== Dehydroepiandrosterone sulfate ==

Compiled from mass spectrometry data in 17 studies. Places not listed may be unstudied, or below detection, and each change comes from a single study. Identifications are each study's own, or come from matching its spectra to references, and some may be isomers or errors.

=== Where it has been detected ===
- blood plasma (Homo sapiens) [6 studies]
- blood serum (Homo sapiens) [3 studies]
- blood (Homo sapiens) [3 studies]
- urine (Homo sapiens) [3 studies]
- pancreas (Homo sapiens) [1 study]
- pancreatic cyst fluid (Homo sapiens) [1 study]
- intestinal lumen (Homo sapiens) [1 study]
- stool (Homo sapiens) [1 study]
- hypothalamus neurons (Mus musculus) [1 study]
- feces (microbial community with Homo sapiens) [1 study]